## kcnh6a potassium voltage-gated channel, subfamily H (eag-related), member 6, Danio rerio

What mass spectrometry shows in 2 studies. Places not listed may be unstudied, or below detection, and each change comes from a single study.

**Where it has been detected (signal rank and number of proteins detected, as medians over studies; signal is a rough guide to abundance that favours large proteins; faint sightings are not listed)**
  heart  rank 710 of 1200 (1 study)
  atrium  rank 2000 of 5300 (1 study)
  ventricle  rank 2100 of 5000 (1 study)